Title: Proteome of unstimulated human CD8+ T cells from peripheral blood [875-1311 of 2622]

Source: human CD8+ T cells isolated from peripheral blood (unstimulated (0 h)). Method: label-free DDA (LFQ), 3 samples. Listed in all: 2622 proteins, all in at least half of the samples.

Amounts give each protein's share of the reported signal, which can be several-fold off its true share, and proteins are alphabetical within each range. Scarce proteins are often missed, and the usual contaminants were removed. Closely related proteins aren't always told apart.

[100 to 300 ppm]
- ABCE1
- ACADM
- ADSS2
- ANXA4
- AP2A1
- ARHGAP4
- ATP5F1D
- AZU1
- BAX
- BCAP31
- BOLA2
- CD247
- CD44
- CYCS
- CYFIP2
- DAZAP1
- DCTN1
- DCTN2
- DDX39A
- DPP3
- ECHDC1
- EIF4B
- GRHPR
- GUSB
- HDDC3
- HNRNPDL
- HUWE1
- IMPA1
- LRRC47
- LSM4
- LSM5
- LYPLA2
- MARS1
- MGST3
- NDUFA8
- NDUFB9
- NFKB2
- NME2
- NOLC1
- NOP2
- NUP93
- PDAP1
- PDCD6
- PLEK
- PRTN3
- PSMC1
- PSMD12
- PSMD13
- PSMD5
- PSMD7
- PXN
- RAB8A
- RBM25
- RTN4
- SART1
- SEPHS1
- SMU1
- SNU13
- SPN
- SRP68
- SRRM1
- SSR4
- STRAP
- SUCLG1
- TAPBP
- TARS1
- TSTD1
- TTLL12
- TUBB2A/TUBB2B
- TXNL1
- UPF1
- UQCRB
- XRN2
- YWHAH

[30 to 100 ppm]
- ABHD10
- ACAT2
- ACTR1A
- ADA
- ADPRS
- ADRM1
- AGK
- AIMP1
- AKAP13
- AKR7A2
- ALDH16A1
- AP1B1
- AP1M1
- AP2M1
- ARF6
- ARHGEF18
- ARL8B
- ATP5ME
- ATP5MG
- ATP5MK
- ATP6V1A
- BAG6
- BCCIP
- BCL2
- BRIX1
- BTF3L4
- C11orf54
- C3
- CAMK2D
- CAPRIN1
- CARS1
- CBX1
- CBX5
- CCAR1
- CD2AP
- CD3D
- CD47
- CD48
- CDK11B
- CDKN2AIP
- CELF2
- CHCHD3
- CHMP4A
- CHMP4B
- CHORDC1
- CHTOP
- CIRBP
- CKAP5
- CLEC3B
- CLPP
- CMAS
- COPE
- COPS3
- COPS4
- COPZ1
- COX6C
- CPSF6
- CROCC
- CSRP1
- CTBP1
- CTSC
- CUL3
- CUTA
- CYC1
- CYTH1
- DBN1
- DCXR
- DDRGK1
- DDX19A
- DDX23
- DDX24
- DDX42
- DDX46
- DENR
- DHRS7
- DIABLO
- DNAH7
- DNAJB1
- DOCK10
- DOK2
- DPY30
- DRG1
- DUT
- DYNC1LI1
- EDC4
- EDF1
- EEA1
- EIF2A
- EIF2S2
- EIF3H
- EIF3I
- EIF4G1
- EIF5
- ELF1
- EMD
- EML2
- ETHE1
- FABP5
- FAM120A
- FAM98B
- FDPS
- FIP1L1
- FLOT1
- FLOT2
- FOXM1
- FTSJ3
- FYN/YES1
- GALM
- GATAD2A
- GATAD2B
- GET3
- GFPT1
- GFUS
- GIMAP5
- GIMAP7
- GIMAP8
- GLIPR2
- GLRX
- GLRX3
- GMPS
- GNA13
- GNAI3
- GNL1
- GNPDA1
- GPSM3
- GPX1
- GRK2
- GSPT2
- GSS
- GSTM1/GSTM4
- GTPBP4
- HEBP2
- HECTD1
- HIBADH
- HINT2
- HOOK3
- HPRT1
- HSD17B4
- ICAM3
- IDH3B
- IPO4
- IPO7
- IST1
- IVD
- JPT1
- KPNA3
- KTN1
- LAMP1
- LHPP
- LIMD2
- LMAN1
- LMAN2
- LUM
- LYZ
- MARK3
- MAT2A
- MAT2B
- MCTS1
- MDC1
- METAP2
- MKI67
- MLEC
- MOB1A
- MOGS
- MPI
- MYBBP1A
- MYCBP
- MYDGF
- MYL1/MYL3
- MYO18A
- MYO9B
- NAA10
- NAA15
- NAAA
- NAGK
- NAMPT
- NANS
- NAXE
- NCAPD2
- NCKAP1L
- NDRG1
- NDUFA10
- NDUFA12
- NDUFA5
- NDUFB10
- NDUFS2
- NDUFV2
- NECAP2
- NHP2
- NIBAN1
- NIFK
- NMT1
- NRBP1
- NSF
- NTPCR
- NUDC
- NUDT5
- NUP153
- NUP155
- NUP205
- NUP214
- NUP50
- NUP62
- OPA1
- OR2A25
- OSBPL8
- OSGEP
- OXSR1
- PACS1
- PAFAH1B1
- PCK2
- PCNA
- PCNP
- PCYOX1
- PDCD10
- PDCD5
- PDHA1
- PDLIM2
- PDXK
- PEPD
- PFAS
- PFDN2
- PGRMC2
- PHGDH
- PHPT1
- PIK3R1
- PITPNB
- PKN1
- PLCG1
- PLIN3
- PLPBP
- PNN
- POLR2B
- POSTN
- PPA2
- PPIH
- PPIL3
- PPM1G
- PPP1CB
- PPP1R12A
- PPP2CA/PPP2CB
- PPP2R2A
- PRMT1
- PRPF31
- PRPF40A
- PRPF6
- PRRC2C
- PSMD14
- PSMD4
- PSMD8
- PSMF1
- PTBP3
- PTK2B
- PYCARD
- QARS1
- RAB10
- RAB14
- RAB27A
- RAB2A
- RAD21
- RAD23A
- RAD50
- RANBP3
- RANGAP1
- RARS1
- RASGRP2
- RAVER1
- RBBP7
- RBM12
- RIC1
- RNPS1
- RPA2
- RPIA
- RPL30
- RPL32
- RPL35A
- RPS15
- S100A10
- S100A8
- SACM1L
- SAR1A
- SATB1
- SCFD1
- SEC24C
- SEPTIN11
- SFXN3
- SIN3A
- SKAP1
- SKIC8
- SKP1
- SLC25A1
- SLC25A12
- SLC25A24
- SLC2A1
- SLIRP
- SLTM
- SMAP
- SMAP2
- SMARCA4
- SMARCC2
- SMARCD2
- SNRNP40
- SNRPB2
- SNRPG/SNRPGP15
- SNW1
- SNX2
- SON
- SPCS3
- SRP54
- SRP72
- SRSF10/SRSF12
- SRSF5
- SRSF6
- SRSF9
- SSR1
- STOML2
- STRN
- SUCLA2
- SUPT5H
- SYMPK
- SYNE1
- TBCB
- TCERG1
- TECR
- TERF2IP
- THBS1
- THEMIS
- THYN1
- TIAL1
- TMED10
- TMED2
- TMX1
- TMX4
- TNFAIP8
- TNPO1
- TOMM22
- TOMM40
- TOMM70
- TPD52L2
- TRAP1
- TRBC2/TRBC1
- TXNDC17
- UBA3
- UBAP2L
- UBQLN1
- UCHL3
- UFL1
- UNC13D
- USO1
- USP39
- USP9X
- VAMP2
- VAPA
- VAT1
- VRK1
- VTA1
- WASF2
- WDR36
- ZC3H4
- ZC3HAV1L
- ZNF207
- ZNF512
- ZRANB2